## Homo sapiens B3KT21, BH3-interacting domain death agonist

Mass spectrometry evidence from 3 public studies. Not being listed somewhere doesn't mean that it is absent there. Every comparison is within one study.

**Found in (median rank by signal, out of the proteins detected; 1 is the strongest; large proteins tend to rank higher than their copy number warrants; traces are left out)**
HaCaT cells | no. 2000 of 8400 (1 study)
U-87 MG cells | no. 2000 of 7400 (1 study)
GAMG cells | no. 2200 of 7400 (1 study)
blood platelets | no. 1700 of 4100 (1 study)
neutrophils | no. 1500 of 2500 (1 study)